Title: Candida albicans SBA1 (Hsp90 cochaperone)

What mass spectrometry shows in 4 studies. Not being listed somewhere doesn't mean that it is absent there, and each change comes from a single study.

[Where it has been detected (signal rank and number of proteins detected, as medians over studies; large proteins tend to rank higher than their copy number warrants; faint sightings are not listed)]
  cultured cells [#770 of 3600 (3 studies, 460 to 1600)]
  bone marrow-derived macrophages (Mus musculus with Candida albicans) [#3300 of 9300 (1 study)]

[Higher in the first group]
  Candida albicans SC5314 cells | YNB-NAG vs YNB minimal medium | 2.8-fold (n=4)
  Candida albicans SC5314 cells | Lee medium vs YNB minimal medium | 2.2-fold (n=4)